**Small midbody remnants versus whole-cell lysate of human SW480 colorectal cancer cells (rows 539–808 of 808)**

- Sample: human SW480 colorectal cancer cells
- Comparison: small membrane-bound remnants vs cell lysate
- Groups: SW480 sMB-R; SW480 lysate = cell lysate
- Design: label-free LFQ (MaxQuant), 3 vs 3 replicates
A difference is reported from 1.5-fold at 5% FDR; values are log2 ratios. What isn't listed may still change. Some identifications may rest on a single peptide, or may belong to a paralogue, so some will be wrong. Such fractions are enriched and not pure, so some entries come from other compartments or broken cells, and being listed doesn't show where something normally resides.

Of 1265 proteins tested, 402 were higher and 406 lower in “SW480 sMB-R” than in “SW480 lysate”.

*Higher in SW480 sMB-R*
Symbol,Protein,Log2 ratio,Consistent replicates,q
CORO1C,Coronin-1C,+1.3,3/3,2e-05
ARPC5,Actin-related protein 2/3 complex subunit 5,+1.3,3/3,0.0006
S100A10,Protein S100-A10,+1.3,3/3,0.01
GARS1,Glycine--tRNA ligase,+1.3,3/3,1e-05
HPCAL1,Hippocalcin-like protein 1,+1.3,3/3,0.0009
RAB6D,Ras-related protein Rab-6D,+1.3,2/2,0.008
CAPZA2,F-actin-capping protein subunit alpha-2,+1.3,3/3,0.0003
RPL10A,Large ribosomal subunit protein uL1,+1.3,3/3,5e-05
PRKRA,Interferon-inducible double-stranded RNA-dependent protein kinase activator A,+1.2,3/3,0.002
BROX,BRO1 domain-containing protein BROX,+1.2,2/2,0.001
NAA15,"N-alpha-acetyltransferase 15, NatA auxiliary subunit",+1.2,3/3,0.0008
EPS8,Epidermal growth factor receptor kinase substrate 8,+1.2,3/3,0.01
IMPDH2,Inosine-5'-monophosphate dehydrogenase 2,+1.2,3/3,2e-05
FIBP,Acidic fibroblast growth factor intracellular-binding protein,+1.2,3/3,0.01
EIF2S2,Eukaryotic translation initiation factor 2 subunit 2,+1.2,3/3,0.0003
SYK,Tyrosine-protein kinase SYK,+1.2,3/3,0.0007
MYL6,Myosin light polypeptide 6,+1.2,3/3,1e-05
FASN,Fatty acid synthase,+1.2,3/3,4e-06
CSNK2A2,Casein kinase II subunit alpha',+1.2,3/3,0.004
AIMP1,Aminoacyl tRNA synthase complex-interacting multifunctional protein 1,+1.2,3/3,0.0008
TLN1,Talin-1,+1.2,3/3,0.0003
JUP,Junction plakoglobin,+1.2,3/3,0.001
LIN7C,Protein lin-7 homolog C,+1.2,3/3,0.009
RARS1,"Arginine--tRNA ligase, cytoplasmic",+1.1,3/3,0.0004
MARS1,"Methionine--tRNA ligase, cytoplasmic",+1.1,3/3,0.0009
AIMP2,Aminoacyl tRNA synthase complex-interacting multifunctional protein 2,+1.1,3/3,0.0006
ARF1,ADP-ribosylation factor 1,+1.1,3/3,0.004
PDIA6,Protein disulfide-isomerase A6,+1.1,3/3,0.0002
ALDOA,Fructose-bisphosphate aldolase A,+1.1,3/3,0.001
CSRP1,Cysteine and glycine-rich protein 1,+1.1,3/3,0.02
EIF2S3,Eukaryotic translation initiation factor 2 subunit 3,+1.1,3/3,0.0002
PGK1,Phosphoglycerate kinase 1,+1.1,3/3,4e-06
S100A6,Protein S100 (S100 calcium-binding protein),+1.1,3/3,0.002
ARPC5L,Actin-related protein 2/3 complex subunit 5-like protein,+1.1,3/3,0.002
SFN,14-3-3 protein sigma,+1.1,3/3,0.002
PDXK,Pyridoxal kinase,+1.1,3/3,0.0009
CLIC1,Chloride intracellular channel protein 1,+1.1,3/3,0.0002
NANS,N-acetylneuraminate-9-phosphate synthase,+1.1,3/3,0.006
CDC42,Cell division control protein 42 homolog,+1.1,3/3,0.001
MYL1,"Myosin light chain 1/3, skeletal muscle isoform",+1.1,2/2,0.002
PFKP,"ATP-dependent 6-phosphofructokinase, platelet type",+1.0,3/3,4e-05
TNPO3,Transportin-3,+1.0,3/3,0.0005
TWF2,Twinfilin-2,+1.0,3/3,0.03
ACTR1A,Alpha-centractin,+1.0,3/3,0.001
VPS35,Vacuolar protein sorting-associated protein 35,+1.0,3/3,9e-05
PSMD13,26S proteasome non-ATPase regulatory subunit 13,+1.0,3/3,0.004
PPP1CB,Serine/threonine-protein phosphatase PP1-beta catalytic subunit,+1.0,2/2,0.01
PDCD6IP,Programmed cell death 6-interacting protein,+1.0,3/3,0.0001
PSMD7,26S proteasome non-ATPase regulatory subunit 7,+1.0,3/3,0.0002
PPP1R7,Protein phosphatase 1 regulatory subunit 7,+1.0,3/3,0.01
MYH10,Myosin-10,+1.0,3/3,0.002
RUVBL1,RuvB-like 1,+1.0,3/3,2e-05
RAC1,Ras-related C3 botulinum toxin substrate 1,+1.0,3/3,3e-05
RAB11B,Ras-related protein Rab-11B,+1.0,3/3,0.0004
RUVBL2,RuvB-like 2,+1.0,3/3,4e-05
ILK,Scaffold protein ILK,+0.9,3/3,0.0007
COPS4,COP9 constitutive photomorphogenic-like protein subunit 4 isoform 2 (COP9 signalosome complex subunit 4),+0.9,3/3,0.002
AP1M1,AP-1 complex subunit mu-1,+0.9,3/3,0.004
PSMD1,26S proteasome non-ATPase regulatory subunit 1,+0.9,3/3,0.0003
C11orf54,Ester hydrolase C11orf54,+0.9,3/3,0.006
PPP2R5C,Serine/threonine-protein phosphatase 2A 56 kDa regulatory subunit gamma isoform,+0.9,3/3,0.01
FLNA,Filamin-A,+0.9,3/3,8e-06
DSTN,Destrin,+0.9,3/3,0.002
HM13,Signal peptide peptidase,+0.9,3/3,0.006
ABCF1,ATP-binding cassette sub-family F member 1,+0.9,3/3,0.01
LDHA,L-lactate dehydrogenase A chain,+0.9,3/3,0.0002
AP2B1,AP-2 complex subunit beta,+0.9,3/3,0.0003
EIF5B,Eukaryotic translation initiation factor 5B,+0.9,3/3,0.001
CAPZB,"Capping protein (Actin filament) muscle Z-line, beta, isoform CRA_a (F-actin-capping protein subunit beta)",+0.9,3/3,0.0008
PSMC4,26S proteasome regulatory subunit 6B,+0.9,3/3,0.002
SPTAN1,"Spectrin alpha chain, non-erythrocytic 1",+0.9,3/3,7e-05
CPNE1,Copine-1,+0.9,3/3,0.0004
EEF1A2,Elongation factor 1-alpha 2,+0.9,3/3,0.0004
PARVA,"Alpha-parvin (Parvin, alpha, isoform CRA_c)",+0.9,3/3,0.01
VAMP2,Vesicle-associated membrane protein 2,+0.9,3/3,0.006
PIR,Pirin,+0.9,3/3,0.003
VTA1,Vacuolar protein sorting-associated protein VTA1 homolog,+0.9,3/3,0.003
USP9X,Ubiquitin carboxyl-terminal hydrolase 9X,+0.8,3/3,0.004
PLS1,Plastin-1,+0.8,3/3,0.02
EIF3C,Eukaryotic translation initiation factor 3 subunit C,+0.8,3/3,0.0002
PAFAH1B2,Platelet-activating factor acetylhydrolase IB subunit alpha2,+0.8,3/3,0.0009
CFL1,Cofilin-1,+0.8,3/3,0.004
RAB22A,Ras-related protein Rab-22A,+0.8,3/3,0.03
VSNL1,Visinin-like protein 1,+0.8,3/3,0.02
DBN1,Drebrin,+0.8,3/3,0.0004
DARS1,"Aspartate--tRNA ligase, cytoplasmic",+0.8,3/3,7e-05
ADH5,Alcohol dehydrogenase class-3,+0.8,3/3,0.03
MYH9,Myosin-9,+0.8,3/3,3e-05
RPS24,40S ribosomal protein S24,+0.8,3/3,0.02
CAPG,Macrophage-capping protein,+0.8,3/3,0.009
S100A11,Protein S100-A11,+0.8,3/3,0.04
MYL12A,"Myosin regulatory light chain 12A (Myosin regulatory light chain MRCL3, isoform CRA_b)",+0.8,3/3,0.006
GFPT1,Glutamine--fructose-6-phosphate aminotransferase [isomerizing] 1,+0.8,3/3,0.0009
RPL6,Large ribosomal subunit protein eL6,+0.8,3/3,8e-05
VCP,Transitional endoplasmic reticulum ATPase,+0.8,3/3,3e-05
CD46,Membrane cofactor protein,+0.8,3/3,0.03
NPEPPS,Aminopeptidase (EC 3.4.11.-),+0.8,3/3,0.0003
EIF4A2,Eukaryotic initiation factor 4A-II,+0.8,3/3,0.04
YWHAG,14-3-3 protein gamma,+0.8,3/3,0.0002
FLII,Protein flightless-1 homolog,+0.8,3/3,0.04
OLA1,Obg-like ATPase 1,+0.7,3/3,0.0002
QARS1,Glutamine--tRNA ligase,+0.7,3/3,0.02
ERP44,Endoplasmic reticulum resident protein 44,+0.7,3/3,0.01
ARF4,ADP-ribosylation factor 4,+0.7,3/3,0.001
CAND1,Cullin-associated NEDD8-dissociated protein 1,+0.7,3/3,0.0002
TUBA1A,Tubulin alpha-1A chain,+0.7,3/3,0.002
CORO1B,Coronin-1B,+0.7,3/3,0.001
PSMD11,26S proteasome non-ATPase regulatory subunit 11,+0.7,3/3,0.02
EIF4E,Eukaryotic translation initiation factor 4E,+0.7,3/3,0.01
GART,Trifunctional purine biosynthetic protein adenosine-3,+0.7,3/3,0.0002
HUWE1,E3 ubiquitin-protein ligase HUWE1,+0.7,3/3,0.003
CYRIB,CYFIP-related Rac1 interactor B,+0.7,3/3,0.01
SERPINB1,Leukocyte elastase inhibitor,+0.7,3/3,0.002
RNH1,Ribonuclease inhibitor,+0.7,3/3,0.02
ARL3,ADP-ribosylation factor-like protein 3,+0.7,3/3,0.02
PDLIM5,PDZ and LIM domain protein 5,+0.7,3/3,0.005
POR,NADPH--cytochrome P450 reductase,+0.7,3/3,0.03
PSMD12,26S proteasome non-ATPase regulatory subunit 12,+0.7,3/3,0.0007
PSMC6,26S proteasome regulatory subunit 10B,+0.7,3/3,0.01
AKR7A2,Aflatoxin B1 aldehyde reductase member 2,+0.7,3/3,0.003
CYB5B,Cytochrome b5 type B,+0.7,3/3,0.004
SORD,Sorbitol dehydrogenase,+0.7,3/3,0.001
GAPDH,Glyceraldehyde-3-phosphate dehydrogenase,+0.7,3/3,0.0005
ACO1,Cytoplasmic aconitate hydratase,+0.7,3/3,0.02
PSMC5,26S proteasome regulatory subunit 8,+0.7,3/3,0.005
ANXA1,Annexin A1,+0.7,3/3,0.03
SARS,"Serine--tRNA ligase, cytoplasmic",+0.6,3/3,0.003
CAPN1,Calpain-1 catalytic subunit,+0.6,3/3,0.001
GOT1,"Aspartate aminotransferase, cytoplasmic",+0.6,3/3,0.02
PLEC,Plectin,+0.6,3/3,0.0001
RPL17,60S ribosomal protein L17,+0.6,3/3,0.01
RPS2,Small ribosomal subunit protein uS5,+0.6,3/3,0.002
GRHPR,Glyoxylate reductase/hydroxypyruvate reductase,+0.6,3/3,0.05

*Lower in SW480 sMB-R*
Gene,Name,Log2 ratio,Consistent replicates,q
NUMA1,Nuclear mitotic apparatus protein 1,-1.3,3/3,0.006
LARP1,La-related protein 1,-1.3,3/3,0.0003
UBAP2L,Ubiquitin-associated protein 2-like,-1.3,2/2,0.005
PABPN1,Polyadenylate-binding protein 2,-1.3,2/2,0.002
ETFA,"Electron transfer flavoprotein subunit alpha, mitochondrial",-1.3,3/3,0.003
GMDS,"GDP-mannose 4,6 dehydratase",-1.2,3/3,0.009
VPS4A,Vacuolar protein sorting-associated protein 4A,-1.2,3/3,0.0005
LRRC47,Leucine-rich repeat-containing protein 47,-1.2,3/3,0.0009
DDB1,DNA damage-binding protein 1,-1.2,3/3,0.0002
PSMA3,Proteasome subunit alpha type-3,-1.2,3/3,0.005
PSMB6,Proteasome subunit beta type-6,-1.2,3/3,0.0002
RPS12,Small ribosomal subunit protein eS12,-1.2,3/3,0.0007
SNU13,NHP2-like protein 1,-1.2,2/2,0.006
SRRT,Serrate RNA effector molecule homolog,-1.2,3/3,0.005
PARK7,Parkinson disease protein 7,-1.2,3/3,0.0001
LRRC59,Leucine-rich repeat-containing protein 59,-1.2,3/3,0.04
HACD3,Very-long-chain (3R)-3-hydroxyacyl-CoA dehydratase 3,-1.2,2/2,0.002
PEBP1,Phosphatidylethanolamine-binding protein 1,-1.2,3/3,0.002
RPN2,Dolichyl-diphosphooligosaccharide--protein glycosyltransferase subunit 2,-1.2,3/3,0.0003
DDX1,ATP-dependent RNA helicase DDX1,-1.2,3/3,0.002
SRM,Spermidine synthase,-1.2,3/3,0.0006
SLC25A13,"Electrogenic aspartate/glutamate antiporter SLC25A13, mitochondrial",-1.2,3/3,0.001
TOMM70,Mitochondrial import receptor subunit TOM70,-1.2,2/2,0.01
PSME3,Proteasome activator complex subunit 3,-1.2,3/3,0.0003
GLOD4,Glyoxalase domain-containing protein 4,-1.2,3/3,0.0007
MTREX,Exosome RNA helicase MTR4,-1.2,3/3,0.0003
P4HB,Protein disulfide-isomerase,-1.1,3/3,2e-05
UBA2,SUMO-activating enzyme subunit 2,-1.1,3/3,0.0009
PABPC1,Polyadenylate-binding protein 1,-1.1,3/3,9e-06
RPS10-NUDT3,RPS10-NUDT3 readthrough,-1.1,3/3,0.001
SSRP1,FACT complex subunit SSRP1,-1.1,3/3,9e-05
RPS5,40S ribosomal protein S5,-1.1,3/3,5e-05
RPS27A,Ubiquitin-ribosomal protein eS31 fusion protein,-1.1,3/3,0.0006
RPLP2,Large ribosomal subunit protein P2,-1.1,3/3,0.0005
SRSF7,"Serine/arginine-rich-splicing factor 7 (Splicing factor, arginine/serine-rich 7, 35kDa, isoform CRA_a)",-1.1,3/3,0.03
STOML2,"Stomatin-like protein 2, mitochondrial",-1.1,3/3,0.02
FKBP1A,Peptidyl-prolyl cis-trans isomerase FKBP1A,-1.1,3/3,0.004
PSPH,Phosphoserine phosphatase,-1.1,2/2,0.05
LAP3,Cytosol aminopeptidase,-1.1,3/3,0.0003
BUB3,Mitotic checkpoint protein BUB3,-1.1,3/3,0.002
RPA1,Replication protein A 70 kDa DNA-binding subunit,-1.1,3/3,0.001
ADSL,Adenylosuccinate lyase (ASL) (EC 4.3.2.2) (Adenylosuccinase),-1.1,3/3,0.002
AK2,"Adenylate kinase 2, mitochondrial (AK 2) (EC 2.7.4.3) (ATP-AMP transphosphorylase 2) (ATP:AMP phosphotransferase) (Adenylate monophosphate kinase)",-1.1,3/3,0.03
TTLL12,Tubulin--tyrosine ligase-like protein 12,-1.1,3/3,0.02
ANXA7,Annexin A7,-1.1,3/3,0.001
RTN4,Reticulon-4,-1.1,3/3,0.001
UBE2N,Ubiquitin-conjugating enzyme E2 N,-1.1,3/3,0.001
PCBP2,Poly(rC)-binding protein 2,-1.0,3/3,5e-05
TXNRD1,"Thioredoxin reductase 1, cytoplasmic",-1.0,2/2,0.03
EIF4A1,Eukaryotic initiation factor 4A-I,-1.0,3/3,1e-05
SRPRB,Signal recognition particle receptor subunit beta,-1.0,2/2,0.007
RPS21,40S ribosomal protein S21,-1.0,2/2,0.04
MAPRE1,Microtubule-associated protein RP/EB family member 1,-1.0,3/3,0.0006
CSDE1,Cold shock domain-containing protein E1,-1.0,3/3,0.003
XRCC5,X-ray repair cross-complementing protein 5,-1.0,3/3,1e-05
PSMG2,Proteasome assembly chaperone 2,-1.0,2/2,0.02
IDE,Insulin-degrading enzyme,-1.0,3/3,0.005
GANAB,Neutral alpha-glucosidase AB,-1.0,3/3,2e-05
ATP2A2,Sarcoplasmic/endoplasmic reticulum calcium ATPase 2,-1.0,3/3,0.0006
LCP1,Plastin-2,-1.0,3/3,2e-05
BOLA2,BolA-like protein 2,-1.0,2/2,0.003
DPYSL3,Dihydropyrimidinase-related protein 3,-1.0,3/3,0.006
TECR,Very-long-chain enoyl-CoA reductase,-1.0,3/3,0.002
NAXE,NAD(P)H-hydrate epimerase,-0.9,2/2,0.005
SERPINH1,Serpin H1,-0.9,3/3,7e-05
RO60,RNA-binding protein RO60,-0.9,3/3,0.002
PSMA1,Proteasome subunit alpha type-1,-0.9,3/3,0.0004
RPL31,Large ribosomal subunit protein eL31,-0.9,3/3,0.02
PRDX4,Peroxiredoxin-4,-0.9,3/3,0.02
OSBPL8,Oxysterol-binding protein,-0.9,3/3,0.0006
DPM1,Dolichol-phosphate mannosyltransferase subunit 1 (Dolichyl-phosphate mannosyltransferase polypeptide 1 catalytic subunit isoform 2),-0.9,2/2,0.01
TXNDC5,Thioredoxin domain-containing protein 5,-0.9,3/3,0.001
STT3A,Dolichyl-diphosphooligosaccharide--protein glycosyltransferase subunit STT3A,-0.9,3/3,0.001
NME1-NME2,Nucleoside diphosphate kinase (EC 2.7.4.6),-0.9,3/3,4e-05
PDIA3,Protein disulfide-isomerase A3,-0.9,3/3,3e-05
RPS14,Small ribosomal subunit protein uS11,-0.9,3/3,0.0009
ZYX,Zyxin,-0.9,2/2,0.009
PSMB3,Proteasome subunit beta type-3,-0.8,3/3,0.001
CUL4A,Cullin-4A,-0.8,3/3,0.005
MYG1,MYG1 exonuclease,-0.8,2/2,0.008
RPL30,60S ribosomal protein L30,-0.8,3/3,0.002
PSMA6,Proteasome subunit alpha type (EC 3.4.25.1),-0.8,3/3,0.0007
PNN,Pinin,-0.8,2/2,0.008
ABCF2,ATP-binding cassette sub-family F member 2,-0.8,3/3,0.004
ERP29,Endoplasmic reticulum resident protein 29,-0.8,3/3,0.0005
VAPB,Vesicle-associated membrane protein-associated protein B/C,-0.8,3/3,0.03
FEN1,Flap endonuclease 1,-0.8,3/3,0.02
EEF1D,Elongation factor 1-delta,-0.8,3/3,0.002
BID,BH3-interacting domain death agonist,-0.8,2/2,0.04
RRM1,Ribonucleoside-diphosphate reductase large subunit,-0.8,3/3,0.009
STT3B,Dolichyl-diphosphooligosaccharide--protein glycosyltransferase subunit STT3B,-0.8,2/2,0.003
HDLBP,Vigilin,-0.8,2/2,0.008
FABP5,Fatty acid-binding protein 5,-0.8,3/3,0.03
TPT1,Translationally-controlled tumor protein,-0.8,3/3,0.02
EIF5A,Eukaryotic translation initiation factor 5A-1,-0.8,3/3,0.002
EIF3G,Eukaryotic translation initiation factor 3 subunit G,-0.8,3/3,0.03
EIF4G1,Eukaryotic translation initiation factor 4 gamma 1,-0.8,3/3,0.02
VDAC1,Non-selective voltage-gated ion channel VDAC1,-0.8,3/3,0.005
IPO4,Importin-4,-0.8,3/3,0.02
ADSS2,Adenylosuccinate synthetase isozyme 2,-0.8,2/2,0.03
PSPC1,Paraspeckle component 1,-0.8,3/3,0.02
EEF1B2,Elongation factor 1-beta,-0.7,3/3,0.0004
VAPA,Vesicle-associated membrane protein-associated protein A,-0.7,3/3,0.003
RPL34,Large ribosomal subunit protein eL34,-0.7,3/3,0.002
PSMB1,Proteasome subunit beta type-1,-0.7,3/3,0.002
PSMB2,Proteasome subunit beta type-2,-0.7,3/3,0.006
RPL12,Large ribosomal subunit protein uL11,-0.7,3/3,0.0004
RPL26,60S ribosomal protein L26,-0.7,3/3,0.004
ANXA11,Annexin A11,-0.7,3/3,0.0004
CALR,Calreticulin,-0.7,3/3,5e-05
SNX3,Sorting nexin-3,-0.7,3/3,0.02
PTGES3,Prostaglandin E synthase 3,-0.7,3/3,0.007
NUDT5,ADP-sugar pyrophosphatase,-0.7,3/3,0.004
SEC11A,Signal peptidase complex catalytic subunit SEC11 (EC 3.4.21.89),-0.7,2/2,0.03
RPL23A,Large ribosomal subunit protein uL23,-0.7,3/3,0.002
PSMA7,Proteasome subunit alpha type-7,-0.7,3/3,0.004
OGDH,"2-oxoglutarate dehydrogenase, mitochondrial",-0.7,2/2,0.007
PCBP1,Poly(rC)-binding protein 1,-0.7,3/3,0.007
IPO5,Importin-5,-0.7,3/3,0.0001
DDX6,Probable ATP-dependent RNA helicase DDX6,-0.7,3/3,0.002
PSMA5,Proteasome subunit alpha type-5,-0.7,3/3,0.003
SMS,Spermine synthase,-0.7,3/3,0.006
CAST,Calpastatin,-0.7,2/2,0.02
RAB1B,Ras-related protein Rab-1B,-0.7,3/3,0.01
ARHGDIA,Rho GDP-dissociation inhibitor 1,-0.6,3/3,0.002
RPS17,Small ribosomal subunit protein eS17,-0.6,3/3,0.01
STIP1,Stress-induced-phosphoprotein 1,-0.6,3/3,0.0002
INF2,Inverted formin-2,-0.6,3/3,0.02
THYN1,Thymocyte nuclear protein 1,-0.6,3/3,0.01
PGAM1,Phosphoglycerate mutase 1,-0.6,3/3,0.002
DDX3X,ATP-dependent RNA helicase DDX3X,-0.6,3/3,0.0004
EIF3F,Eukaryotic translation initiation factor 3 subunit F,-0.6,3/3,0.001
SKP1,S-phase kinase-associated protein 1,-0.6,3/3,0.009
TPI1,Triosephosphate isomerase,-0.6,3/3,0.0002
THOP1,Thimet oligopeptidase,-0.6,3/3,0.01
CPT1A,"Carnitine O-palmitoyltransferase 1, liver isoform",-0.6,3/3,0.006
TSN,Translin,-0.6,3/3,0.004